Title: URB1 ribosome biogenesis homolog (URB1) in Gallus gallus

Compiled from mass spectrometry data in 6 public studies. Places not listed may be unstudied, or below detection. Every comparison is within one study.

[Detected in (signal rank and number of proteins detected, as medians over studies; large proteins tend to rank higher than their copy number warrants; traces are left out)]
* DT40 cells — rank 1300 of 5100 (2 studies, 1200 to 1300)
* bursa of Fabricius (Gallus gallus with Reticuloendotheliosis virus) — rank 2800 of 5600 (1 study)
* chondrogenic micromass culture — rank 3500 of 5900 (1 study)
* midbrain — rank 3500 of 5800 (1 study)

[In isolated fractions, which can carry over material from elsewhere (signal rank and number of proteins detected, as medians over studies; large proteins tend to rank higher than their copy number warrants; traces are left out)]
* cultured cells, chromosome scaffold — rank 39 of 300 (1 study)
* DT40 cells, chromatin — rank 940 of 4200 (1 study)